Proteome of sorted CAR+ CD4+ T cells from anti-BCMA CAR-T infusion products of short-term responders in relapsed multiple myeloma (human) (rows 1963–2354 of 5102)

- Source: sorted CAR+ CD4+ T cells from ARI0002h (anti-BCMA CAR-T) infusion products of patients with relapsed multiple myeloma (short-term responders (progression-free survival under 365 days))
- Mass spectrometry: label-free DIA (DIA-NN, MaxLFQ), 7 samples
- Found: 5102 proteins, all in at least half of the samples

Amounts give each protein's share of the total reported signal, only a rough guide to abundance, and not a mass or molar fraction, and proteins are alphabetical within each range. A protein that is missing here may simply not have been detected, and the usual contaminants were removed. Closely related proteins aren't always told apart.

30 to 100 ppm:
- Acetoacetyl-CoA synthetase (AACS) [Q86V21]
- Alanine--tRNA ligase, mitochondrial (AARS2) [Q5JTZ9]
- ATP-binding cassette sub-family D member 3 (ABCD3) [P28288]
- ATP-binding cassette sub-family F member 2 (ABCF2) [Q9UG63]
- Putative protein-lysine deacylase ABHD14B (ABHD14B) [Q96IU4]
- Protein ABHD15 (ABHD15) [Q6UXT9]
- BRISC complex subunit Abraxas 2 (ABRAXAS2) [Q15018]
- 3-ketoacyl-CoA thiolase, peroxisomal (ACAA1) [P09110]
- Short-chain specific acyl-CoA dehydrogenase, mitochondrial (ACADS) [P16219]
- Golgi resident protein GCP60 (ACBD3) [Q9H3P7]
- Acyl-coenzyme A thioesterase 1 (ACOT1) [Q86TX2]
- Peroxisomal acyl-coenzyme A oxidase 1 (ACOX1) [Q15067]
- Long-chain-fatty-acid--CoA ligase 5 (ACSL5) [Q9ULC5]
- Acetyl-coenzyme A synthetase, cytoplasmic (ACSS2) [Q9NR19]
- Alpha-actinin-1 (ACTN1) [P12814]
- Adhesion G protein-coupled receptor E5 (ADGRE5) [P48960]
- Activity-dependent neuroprotector homeobox protein (ADNP) [Q9H2P0]
- ADP-dependent glucokinase (ADPGK) [Q9BRR6]
- ADP-ribosylhydrolase ARH3 (ADPRS) [Q9NX46]
- 1-acyl-sn-glycerol-3-phosphate acyltransferase gamma (AGPAT3) [Q9NRZ7]
- Type-1 angiotensin II receptor-associated protein (AGTRAP) [Q6RW13]
- Adenosylhomocysteinase 3 (AHCYL2) [Q96HN2]
- Aminoacyl tRNA synthase complex-interacting multifunctional protein 1 (AIMP1) [Q12904]
- Adenylate kinase 4, mitochondrial (AK4) [P27144]
- A-kinase anchor protein 17A (AKAP17A) [Q02040]
- Aldehyde dehydrogenase family 3 member A2 (ALDH3A2) [P51648]
- AP-2 complex subunit sigma (AP2S1) [P53680]
- AP-3 complex subunit sigma-1 (AP3S1) [Q92572]
- Serine/threonine-protein kinase A-Raf (ARAF) [P10398]
- Rho GTPase-activating protein 4 (ARHGAP4) [P98171]
- Beta-arrestin-2 (ARRB2) [P32121]
- Argininosuccinate lyase (ASL) [P04424]
- ATPase family AAA domain-containing protein 3B (ATAD3B) [Q5T9A4]
- Cysteine protease ATG4B (ATG4B) [Q9Y4P1]
- Atlastin-2 (ATL2) [Q8NHH9]
- V-type proton ATPase subunit S1 (ATP6AP1) [Q15904]
- V-type proton ATPase subunit D (ATP6V1D) [Q9Y5K8]
- Lipid droplet-regulating VLDL assembly factor AUP1 (AUP1) [Q9Y679]
- BRISC and BRCA1-A complex member 2 (BABAM2) [Q9NXR7]
- Flavin reductase (NADPH) (BLVRB) [P30043]
- Ribosome biogenesis protein BMS1 homolog (BMS1) [Q14692]
- 3'(2'),5'-bisphosphate nucleotidase 1 (BPNT1) [O95861]
- Ribosome biogenesis protein BRX1 homolog (BRIX1) [Q8TDN6]
- Bystin (BYSL) [Q13895]
- Calcium/calmodulin-dependent protein kinase type IV (CAMK4) [Q16566]
- Coiled-coil domain-containing protein 124 (CCDC124) [Q96CT7]
- CD2 antigen cytoplasmic tail-binding protein 2 (CD2BP2) [O95400]
- CD40 ligand (CD40LG) [P29965]
- CD59 glycoprotein (CD59) [P13987]
- T-cell surface glycoprotein CD8 alpha chain (CD8A) [P01732]
- Pre-mRNA-processing factor 17 (CDC40) [O60508]
- Cell division cycle 5-like protein (CDC5L) [Q99459]
- CDK5 regulatory subunit-associated protein 3 (CDK5RAP3) [Q96JB5]
- Cyclin-dependent kinase 6 (CDK6) [Q00534]
- Protein CDV3 homolog (CDV3) [Q9UKY7]
- CUGBP Elav-like family member 1 (CELF1) [Q92879]
- Ceramide synthase 2 (CERS2) [Q96G23]
- Cyclic GMP-AMP synthase (CGAS) [Q8N884]
- Charged multivesicular body protein 5 (CHMP5) [Q9NZZ3]
- CDGSH iron-sulfur domain-containing protein 1 (CISD1) [Q9NZ45]
- CDGSH iron-sulfur domain-containing protein 3, mitochondrial (CISD3) [P0C7P0]
- CLIP-associating protein 1 (CLASP1) [Q7Z460]
- Claudin domain-containing protein 1 (CLDND1) [Q9NY35]
- Mitochondrial disaggregase (CLPB) [Q9H078]
- COX assembly mitochondrial protein homolog (CMC1) [Q7Z7K0]
- CCR4-NOT transcription complex subunit 3 (CNOT3) [O75175]
- CCR4-NOT transcription complex subunit 9 (CNOT9) [Q92600]
- Cytochrome c oxidase assembly factor 6 homolog (COA6) [Q5JTJ3]
- Bifunctional coenzyme A synthase (COASY) [Q13057]
- Coronin-1C (CORO1C) [Q9ULV4]
- Cytochrome c oxidase subunit 7A2-like, mitochondrial (COX7A2L) [O14548]
- Cleavage and polyadenylation specificity factor subunit 2 (CPSF2) [Q9P2I0]
- Cleavage and polyadenylation specificity factor subunit 6 (CPSF6) [Q16630]
- Cleavage and polyadenylation specificity factor subunit 7 (CPSF7) [Q8N684]
- Crk-like protein (CRKL) [P46109]
- Casein kinase II subunit beta (CSNK2B) [P67870]
- Dipeptidyl peptidase 1 (CTSC) [P53634]
- Cullin-1 (CUL1) [Q13616]
- Cullin-2 (CUL2) [Q13617]
- Cullin-4A (CUL4A) [Q13619]
- NADH-cytochrome b5 reductase 1 (CYB5R1) [Q9UHQ9]
- Cytochrome P450 20A1 (CYP20A1) [Q6UW02]
- Lipoamide acyltransferase component of branched-chain alpha-keto acid dehydrogenase complex, mitochondrial (DBT) [P11182]
- Deoxycytidine kinase (DCK) [P27707]
- Dynactin subunit 1 (DCTN1) [Q14203]
- Dynactin subunit 4 (DCTN4) [Q9UJW0]
- Probable ATP-dependent RNA helicase DDX27 (DDX27) [Q96GQ7]
- Probable ATP-dependent RNA helicase DDX56 (DDX56) [Q9NY93]
- Diacylglycerol kinase zeta (DGKZ) [Q13574]
- ATP-dependent RNA helicase DHX30 (DHX30) [Q7L2E3]
- Dimethyladenosine transferase (DIMT1) [Q9UNQ2]
- DnaJ homolog subfamily C member 10 (DNAJC10) [Q8IXB1]
- 5-hydroxymethyl-dUMP N-hydrolase (DNPH1) [O43598]
- Deoxynucleotidyltransferase terminal-interacting protein 1 (DNTTIP1) [Q9H147]
- Protein dpy-30 homolog (DPY30) [Q9C005]
- Dr1-associated corepressor (DRAP1) [Q14919]
- E3 ubiquitin-protein ligase DTX3L (DTX3L) [Q8TDB6]
- Enhancer of mRNA-decapping protein 3 (EDC3) [Q96F86]
- Eukaryotic translation initiation factor 2A (EIF2A) [Q9BY44]
- Interferon-induced, double-stranded RNA-activated protein kinase (EIF2AK2) [P19525]
- Translation initiation factor eIF2B subunit epsilon (EIF2B5) [Q13144]
- Embigin (EMB) [Q6PCB8]
- ER membrane protein complex subunit 10 (EMC10) [Q5UCC4]
- ER membrane protein complex subunit 3 (EMC3) [Q9P0I2]
- Endoplasmic reticulum membrane protein complex subunit 7 (EMC7) [Q9NPA0]
- ER membrane protein complex subunit 8 (EMC8) [O43402]
- Echinoderm microtubule-associated protein-like 4 (EML4) [Q9HC35]
- Band 4.1-like protein 2 (EPB41L2) [O43491]
- Erlin-1 (ERLIN1) [O75477]
- Transcription factor ETV6 (ETV6) [P41212]
- Exosome complex component 10 (EXOSC10) [Q01780]
- Oxaloacetate tautomerase FAHD2A, mitochondrial (FAHD2A) [Q96GK7]
- Uncharacterized protein FAM241A (FAM241A) [Q8N8J7]
- Phenylalanine--tRNA ligase, mitochondrial (FARS2) [O95363]
- Filamin A-interacting protein 1-like (FILIP1L) [Q4L180]
- Far upstream element-binding protein 3 (FUBP3) [Q96I24]
- Transcriptional repressor p66-alpha (GATAD2A) [Q86YP4]
- Transcriptional repressor p66-beta (GATAD2B) [Q8WXI9]
- Lysosomal acid glucosylceramidase (GBA1) [P04062]
- 1,4-alpha-glucan-branching enzyme (GBE1) [Q04446]
- Glutaryl-CoA dehydrogenase, mitochondrial (GCDH) [Q92947]
- Stalled ribosome sensor GCN1 (GCN1) [Q92616]
- ADP-ribosylation factor-binding protein GGA2 (GGA2) [Q9UJY4]
- Gamma-glutamylcyclotransferase (GGCT) [O75223]
- Glutathione hydrolase 1 proenzyme (GGT1) [P19440]
- GTPase IMAP family member 7 (GIMAP7) [Q8NHV1]
- ARF GTPase-activating protein GIT1 (GIT1) [Q9Y2X7]
- Beta-galactosidase (GLB1) [P16278]
- Golgi-associated plant pathogenesis-related protein 1 (GLIPR2) [Q9H4G4]
- Glyoxalase domain-containing protein 4 (GLOD4) [Q9HC38]
- Glutaredoxin-3 (GLRX3) [O76003]
- GMP reductase 2 (GMPR2) [Q9P2T1]
- Guanine nucleotide-binding protein G(I)/G(S)/G(O) subunit gamma-10 (GNG10) [P50151]
- Guanine nucleotide-binding protein-like 3 (GNL3) [Q9BVP2]
- Golgin subfamily A member 4 (GOLGA4) [Q13439]
- Glycerol-3-phosphate dehydrogenase, mitochondrial (GPD2) [P43304]
- G-protein coupled receptor 171 (GPR171) [O14626]
- Transcription initiation factor IIB (GTF2B) [Q00403]
- General transcription factor IIF subunit 2 (GTF2F2) [P13984]
- Granzyme M (GZMM) [P51124]
- Holocytochrome c-type synthase (HCCS) [P53701]
- Host cell factor 1 (HCFC1) [P51610]
- Hepatoma-derived growth factor-related protein 3 (HDGFL3) [Q9Y3E1]
- HEAT repeat-containing protein 1 (HEATR1) [Q9H583]
- Heterogeneous nuclear ribonucleoprotein H2 (HNRNPH2) [P55795]
- Hsp70-binding protein 1 (HSPBP1) [Q9NZL4]
- Protein HTATIP2 (HTATIP2) [Q9BUP3]
- Voltage-gated hydrogen channel 1 (HVCN1) [Q96D96]
- Little elongation complex subunit 1 (ICE1) [Q9Y2F5]
- Interferon-induced 35 kDa protein (IFI35) [P80217]
- Cation-independent mannose-6-phosphate receptor (IGF2R) [P11717]
- Protein Red (IK) [Q13123]
- Integrin-linked kinase-associated serine/threonine phosphatase 2C (ILKAP) [Q9H0C8]
- U3 small nucleolar ribonucleoprotein protein IMP3 (IMP3) [Q9NV31]
- U3 small nucleolar ribonucleoprotein protein IMP4 (IMP4) [Q96G21]
- Integrator complex subunit 8 (INTS8) [Q75QN2]
- Jupiter microtubule associated homolog 1 (JPT1) [Q9UK76]
- Transcription factor JunB (JUNB) [P17275]
- Importin subunit alpha-3 (KPNA4) [O00629]
- Kinectin (KTN1) [Q86UP2]
- L-2-hydroxyglutarate dehydrogenase, mitochondrial (L2HGDH) [Q9H9P8]
- Serine beta-lactamase-like protein LACTB, mitochondrial (LACTB) [P83111]
- Ragulator complex protein LAMTOR3 (LAMTOR3) [Q9UHA4]
- La-related protein 7 (LARP7) [Q4G0J3]
- Lymphocyte cytosolic protein 2 (LCP2) [Q13094]
- Lymphoid enhancer-binding factor 1 (LEF1) [Q9UJU2]
- Inner nuclear membrane protein Man1 (LEMD3) [Q9Y2U8]
- LIM and senescent cell antigen-like-containing domain protein 1 (LIMS1) [P48059]
- Leucine-rich repeat-containing protein 40 (LRRC40) [Q9H9A6]
- U6 snRNA-associated Sm-like protein LSm7 (LSM7) [Q9UK45]
- U6 snRNA-associated Sm-like protein LSm8 (LSM8) [O95777]
- Luc7-like protein 3 (LUC7L3) [O95232]
- Microtubule-associated protein 1 light chain 3 beta 2 (MAP1LC3B2/MAP1LC3B) [A6NCE7]
- Dual specificity mitogen-activated protein kinase kinase 2 (MAP2K2) [P36507]
- Microtubule-associated protein 4 (MAP4) [P27816]
- Microtubule-associated protein RP/EB family member 2 (MAPRE2) [Q15555]
- MARCKS-related protein (MARCKSL1) [P49006]
- MAP/microtubule affinity-regulating kinase 3 (MARK3) [P27448]
- MAU2 chromatid cohesion factor homolog (MAU2) [Q9Y6X3]
- Calcium uniporter protein, mitochondrial (MCU) [Q8NE86]
- Mediator of RNA polymerase II transcription subunit 23 (MED23) [Q9ULK4]
- Mediator of RNA polymerase II transcription subunit 27 (MED27) [Q6P2C8]
- Menin (MEN1) [O00255]
- 7SK snRNA methylphosphate capping enzyme (MEPCE) [Q7L2J0]
- Calcium uptake protein 1, mitochondrial (MICU1) [Q9BPX6]
- MMS19 nucleotide excision repair protein homolog (MMS19) [Q96T76]
- MOB kinase activator 2 (MOB2) [Q70IA6]
- Mortality factor 4-like protein 1 (MORF4L1) [Q9UBU8]
- Large ribosomal subunit protein uL18m (MRPL18) [Q9H0U6]
- Large ribosomal subunit protein uL23m (MRPL23) [Q16540]
- Large ribosomal subunit protein uL24m (MRPL24) [Q96A35]
- Large ribosomal subunit protein mL41 (MRPL41) [Q8IXM3]
- Large ribosomal subunit protein mL49 (MRPL49) [Q13405]
- Small ribosomal subunit protein uS15m (MRPS15) [P82914]
- Large ribosomal subunit protein mL66 (MRPS18A) [Q9NVS2]
- Small ribosomal subunit protein mS40 (MRPS18B) [Q9Y676]
- Small ribosomal subunit protein mS23 (MRPS23) [Q9Y3D9]
- Small ribosomal subunit protein mS31 (MRPS31) [Q92665]
- Small ribosomal subunit protein mS34 (MRPS34) [P82930]
- Small ribosomal subunit protein uS5m (MRPS5) [P82675]
- Small ribosomal subunit protein uS7m (MRPS7) [Q9Y2R9]
- NADH-ubiquinone oxidoreductase chain 4 (MT-ND4) [P03905]
- Metastasis-associated protein MTA1 (MTA1) [Q13330]
- S-methyl-5'-thioadenosine phosphorylase (MTAP) [Q13126]
- Poly(A) RNA polymerase, mitochondrial (MTPAP) [Q9NVV4]
- Mevalonate kinase (MVK) [Q03426]
- MYG1 exonuclease (MYG1) [Q9HB07]
- Unconventional myosin-XVIIIa (MYO18A) [Q92614]
- Unconventional myosin-Ic (MYO1C) [O00159]
- Marginal zone B- and B1-cell-specific protein (MZB1) [Q8WU39]
- Nicotinate phosphoribosyltransferase (NAPRT) [Q6XQN6]
- Asparaginyl-tRNA synthetase (NARS2) [Q96I59]
- Neurobeachin-like protein 2 (NBEAL2) [Q6ZNJ1]
- Nuclear cap-binding protein subunit 2 (NCBP2) [P52298]
- Neutral cholesterol ester hydrolase 1 (NCEH1) [Q6PIU2]
- Nicastrin (NCSTN) [Q92542]
- NADH dehydrogenase [ubiquinone] iron-sulfur protein 4, mitochondrial (NDUFS4) [O43181]
- Nuclear factor of activated T-cells, cytoplasmic 3 (NFATC3) [Q12968]
- Protein Niban 2 (NIBAN2) [Q96TA1]
- N-myc-interactor (NMI) [Q13287]
- Nucleolar protein 11 (NOL11) [Q9H8H0]
- Nucleolar protein 6 (NOL6) [Q9H6R4]
- 28S rRNA (cytosine(4447)-C(5))-methyltransferase (NOP2) [P46087]
- NPC intracellular cholesterol transporter 1 (NPC1) [O15118]
- Neuroplastin (NPTN) [Q9Y639]
- NAD(P)H dehydrogenase [quinone] 1 (NQO1) [P15559]
- GTPase NRas (NRAS) [P01111]
- NudC domain-containing protein 2 (NUDCD2) [Q8WVJ2]
- NudC domain-containing protein 3 (NUDCD3) [Q8IVD9]
- Acyl-coenzyme A diphosphatase NUDT19 (NUDT19) [A8MXV4]
- Nucleoporin NUP188 (NUP188) [Q5SRE5]
- Nucleoporin NUP35 (NUP35) [Q8NFH5]
- Nucleoporin Nup37 (NUP37) [Q8NFH4]
- Nuclear transport factor 2 (NUTF2) [P61970]
- Overexpressed in colon carcinoma 1 protein (OCC1) [Q8TAD7]
- Opioid growth factor receptor (OGFR) [Q9NZT2]
- Origin recognition complex subunit 2 (ORC2) [Q13416]
- Ubiquitin thioesterase otulin (OTULIN) [Q96BN8]
- Protein kinase C and casein kinase substrate in neurons protein 2 (PACSIN2) [Q9UNF0]
- Platelet-activating factor acetylhydrolase IB subunit alpha1 (PAFAH1B3) [Q15102]
- PALM2-AKAP2 fusion protein (PALM2AKAP2) [Q9Y2D5]
- Protein mono-ADP-ribosyltransferase PARP9 (PARP9) [Q8IXQ6]
- Pre-B-cell leukemia transcription factor-interacting protein 1 (PBXIP1) [Q96AQ6]
- Propionyl-CoA carboxylase alpha chain, mitochondrial (PCCA) [P05165]
- Prenylcysteine oxidase 1 (PCYOX1) [Q9UHG3]
- Prenylcysteine oxidase 1-like (PCYOX1L) [Q8NBM8]
- Choline-phosphate cytidylyltransferase A (PCYT1A) [P49585]
- Protein RRP5 homolog (PDCD11) [Q14690]
- Programmed cell death 6-interacting protein (PDCD6IP) [Q8WUM4]
- Peptide deformylase, mitochondrial (PDF) [Q9HBH1]
- Chronophin (PDXP) [Q96GD0]
- Peflin (PEF1) [Q9UBV8]
- Xaa-Pro dipeptidase (PEPD) [P12955]
- Peroxisomal biogenesis factor 3 (PEX3) [P56589]
- PHD finger protein 6 (PHF6) [Q8IWS0]
- GPI-anchor transamidase component PIGS (PIGS) [Q96S52]
- GPI-anchor transamidase component PIGT (PIGT) [Q969N2]
- Phosphatidylinositol 5-phosphate 4-kinase type-2 beta (PIP4K2B) [P78356]
- 1-phosphatidylinositol 4,5-bisphosphate phosphodiesterase gamma-1 (PLCG1) [P19174]
- Phospholipid scramblase 1 (PLSCR1) [O15162]
- Phospholipid scramblase 3 (PLSCR3) [Q9NRY6]
- Polymerase delta-interacting protein 2 (POLDIP2) [Q9Y2S7]
- Polymerase delta-interacting protein 3 (POLDIP3) [Q9BY77]
- DNA-directed RNA polymerase I subunit RPA1 (POLR1A) [O95602]
- DNA-directed RNA polymerases I and III subunit RPAC1 (POLR1C) [O15160]
- DNA-directed RNA polymerase II subunit RPB1 (POLR2A) [P24928]
- DNA-directed RNA polymerase II subunit RPB4 (POLR2D) [O15514]
- Protoporphyrinogen oxidase (PPOX) [P50336]
- Serine/threonine-protein phosphatase 2A 56 kDa regulatory subunit delta isoform (PPP2R5D) [Q14738]
- Serine/threonine-protein phosphatase 4 regulatory subunit 1 (PPP4R1) [Q8TF05]
- Peptidylprolyl isomerase domain and WD repeat-containing protein 1 (PPWD1) [Q96BP3]
- Guanine nucleotide-exchange factor SEC12 (PREB) [Q9HCU5]
- Prolyl endopeptidase (PREP) [P48147]
- Perforin-1 (PRF1) [P14222]
- Protein kinase C beta type (PRKCB) [P05771]
- Pre-mRNA-splicing factor 38B (PRPF38B) [Q5VTL8]
- Proteasome assembly chaperone 2 (PSMG2) [Q969U7]
- Proline-serine-threonine phosphatase-interacting protein 1 (PSTPIP1) [O43586]
- Receptor-type tyrosine-protein phosphatase alpha (PTPRA) [P18433]
- Pituitary tumor-transforming gene 1 protein-interacting protein (PTTG1IP) [P53801]
- Transcriptional regulator protein Pur-beta (PURB) [Q96QR8]
- Pseudouridylate synthase 1 homolog (PUS1) [Q9Y606]
- Queuosine 5'-phosphate N-glycosylase/hydrolase (QNG1) [Q5T6V5]
- Queuine tRNA-ribosyltransferase catalytic subunit 1 (QTRT1) [Q9BXR0]
- Rab11 family-interacting protein 1 (RAB11FIP1) [Q6WKZ4]
- Ras-related protein Rab-33A (RAB33A) [Q14088]
- Rab3 GTPase-activating protein non-catalytic subunit (RAB3GAP2) [Q9H2M9]
- Geranylgeranyl transferase type-2 subunit beta (RABGGTB) [P53611]
- Guanine nucleotide exchange factor MSS4 (RABIF) [P47224]
- DNA repair protein RAD50 (RAD50) [Q92878]
- Ran-binding protein 3 (RANBP3) [Q9H6Z4]
- Pre-mRNA-splicing factor RBM22 (RBM22) [Q9NW64]
- Retinol dehydrogenase 10 (RDH10) [Q8IZV5]
- Radixin (RDX) [P35241]
- Transcription factor p65 (RELA) [Q04206]
- GTP-binding protein Rheb (RHEB) [Q15382]
- Chaperone Ric-8A (RIC8A) [Q9NPQ8]
- E3 ubiquitin-protein ligase RNF114 (RNF114) [Q9Y508]
- Replication protein A 14 kDa subunit (RPA3) [P35244]
- Ribosomal protein eL22-like (RPL22L1) [Q6P5R6]
- Large ribosomal subunit protein eL38 (RPL38) [P63173]
- Ribosomal RNA processing protein 1 homolog B (RRP1B) [Q14684]
- Ribosomal RNA-processing protein 8 (RRP8) [O43159]
- RUN and FYVE domain-containing protein 1 (RUFY1) [Q96T51]
- Protein S100-A10 (S100A10) [P60903]
- Ribosome maturation protein SBDS (SBDS) [Q9Y3A5]
- Saccharopine dehydrogenase-like oxidoreductase (SCCPDH) [Q8NBX0]
- Protein SCO1 homolog, mitochondrial (SCO1) [O75880]
- Protein transport protein Sec24D (SEC24D) [O94855]
- Selenide, water dikinase 1 (SEPHS1) [P49903]
- Serpin B6 (SERPINB6) [P35237]
- Small glutamine-rich tetratricopeptide repeat-containing protein alpha (SGTA) [O43765]
- SH3 domain-binding protein 1 (SH3BP1) [Q9Y3L3]
- Endophilin-B1 (SH3GLB1) [Q9Y371]
- Signal-induced proliferation-associated protein 1 (SIPA1) [Q96FS4]
- SLAM family member 6 (SLAMF6) [Q96DU3]
- Neutral amino acid transporter A (SLC1A4) [P43007]
- Mitochondrial dicarboxylate carrier (SLC25A10) [Q9UBX3]
- Acetyl-coenzyme A transporter 1 (SLC33A1) [O00400]
- SWI/SNF complex subunit SMARCC2 (SMARCC2) [Q8TAQ2]
- SWI/SNF-related matrix-associated actin-dependent regulator of chromatin subfamily D member 2 (SMARCD2) [Q92925]
- Small integral membrane protein 7 (SMIM7) [Q9BQ49]
- Sphingomyelin phosphodiesterase 4 (SMPD4) [Q9NXE4]
- Spermine synthase (SMS) [P52788]
- Sorting nexin-12 (SNX12) [Q9UMY4]
- Sorting nexin-3 (SNX3) [O60493]
- Sorbitol dehydrogenase (SORD) [Q00796]
- Testican-2 (SPOCK2) [Q92563]
- Steroid receptor RNA activator 1 (SRA1) [Q9HD15]
- Signal recognition particle subunit SRP72 (SRP72) [O76094]
- Serine/arginine repetitive matrix protein 1 (SRRM1) [Q8IYB3]
- Striatin (STRN) [O43815]
- Transcription elongation factor SPT4 (SUPT4H1) [P63272]
- Nesprin-1 (SYNE1) [Q8NF91]
- Translational activator of cytochrome c oxidase 1 (TACO1) [Q9BSH4]
- Serine/threonine-protein kinase TBK1 (TBK1) [Q9UHD2]
- Transducin beta-like protein 2 (TBL2) [Q9Y4P3]
- Thromboxane-A synthase (TBXAS1) [P24557]
- TRPM8 channel-associated factor 2 (TCAF2) [A6NFQ2]
- Tudor and KH domain-containing protein (TDRKH) [Q9Y2W6]
- Protein TFG (TFG) [Q92734]
- Protein THEMIS (THEMIS) [Q8N1K5]
- THO complex subunit 1 (THOC1) [Q96FV9]
- THO complex subunit 3 (THOC3) [Q96J01]
- Thimet oligopeptidase (THOP1) [P52888]
- Cytotoxic granule associated RNA binding protein TIA1 (TIA1) [P31483]
- Rho guanine nucleotide exchange factor TIAM1 (TIAM1) [Q13009]
- Fructose-2,6-bisphosphatase TIGAR (TIGAR) [Q9NQ88]
- Mitochondrial import inner membrane translocase subunit Tim8 B (TIMM8B) [Q9Y5J9]
- Mitochondrial import inner membrane translocase subunit Tim9 (TIMM9) [Q9Y5J7]
- Complex I assembly factor TIMMDC1, mitochondrial (TIMMDC1) [Q9NPL8]
- Triokinase/FMN cyclase (TKFC) [Q3LXA3]
- Transmembrane 9 superfamily member 4 (TM9SF4) [Q92544]
- Transmembrane emp24 domain-containing protein 4 (TMED4) [Q7Z7H5]
- Transmembrane protein 11, mitochondrial (TMEM11) [P17152]
- Putative divalent cation/proton antiporter TMEM165 (TMEM165) [Q9HC07]
- Transmembrane protein 214 (TMEM214) [Q6NUQ4]
- Transmembrane protein 230 (TMEM230) [Q96A57]
- Transportin-3 (TNPO3) [Q9Y5L0]
- Torsin-1B (TOR1B) [O14657]
- Tumor protein D54 (TPD52L2) [O43399]
- Transformer-2 protein homolog alpha (TRA2A) [Q13595]
- Trafficking protein particle complex subunit 9 (TRAPPC9) [Q96Q05]
- tRNA (adenine(58)-N(1))-methyltransferase non-catalytic subunit TRM6 (TRMT6) [Q9UJA5]
- Gamma-tubulin complex component 2 (TUBGCP2) [Q9BSJ2]
- U2 snRNP-associated SURP motif-containing protein (U2SURP) [O15042]
- NEDD8-activating enzyme E1 catalytic subunit (UBA3) [Q8TBC4]
- Ubiquitin-like modifier-activating enzyme 5 (UBA5) [Q9GZZ9]
- Ubiquitin-like modifier-activating enzyme 7 (UBA7) [P41226]
- Ubiquitin carboxyl-terminal hydrolase isozyme L5 (UCHL5) [Q9Y5K5]
- Protein unc-45 homolog A (UNC45A) [Q9H3U1]
- Vesicle-associated membrane protein 2 (VAMP2) [P63027]
- Vesicle-associated membrane protein 7 (VAMP7) [P51809]
- Vinculin (VCL) [P18206]
- Vacuolar ATPase assembly integral membrane protein VMA21 (VMA21) [Q3ZAQ7]
- Vacuolar protein sorting-associated protein 16 homolog (VPS16) [Q9H269]
- Vacuolar protein sorting-associated protein 41 homolog (VPS41) [P49754]
- Vacuolar protein sorting-associated protein 4A (VPS4A) [Q9UN37]
- Vesicle transport through interaction with t-SNAREs homolog 1B (VTI1B) [Q9UEU0]
- WD repeat-containing protein 36 (WDR36) [Q8NI36]
- ATPase WRNIP1 (WRNIP1) [Q96S55]
- Pre-mRNA-splicing regulator WTAP (WTAP) [Q15007]
- DNA repair protein complementing XP-C cells (XPC) [Q01831]
- Xaa-Pro aminopeptidase 1 (XPNPEP1) [Q9NQW7]
- Exportin-5 (XPO5) [Q9HAV4]
- Exportin-T (XPOT) [O43592]
- DNA repair protein XRCC1 (XRCC1) [P18887]
- Protein YIPF4 (YIPF4) [Q9BSR8]
- Synaptobrevin homolog YKT6 (YKT6) [O15498]
- rRNA N(6)-adenosine-methyltransferase ZCCHC4 (ZCCHC4) [Q9H5U6]
- E3 SUMO-protein ligase ZNF451 (ZNF451) [Q9Y4E5]
- Zyxin (ZYX) [Q15942]